== Ankzf1 – tRNA endonuclease ANKZF1 in Rattus norvegicus [Q66H85] ==

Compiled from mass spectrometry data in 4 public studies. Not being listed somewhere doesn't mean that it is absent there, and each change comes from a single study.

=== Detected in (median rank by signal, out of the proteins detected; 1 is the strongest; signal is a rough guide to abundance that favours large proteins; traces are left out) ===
heart primordium; #3700 of 7200 (1 study)
NR8383 cells; #3700 of 6000 (1 study)
primitive heart tube; #4600 of 7100 (1 study)
cultured neuronal cells; #4400 of 6300 (1 study)

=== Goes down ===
rat PC12 cells (total cell lysate) | ATG5 knockout vs wild type | 1.9-fold (n=3)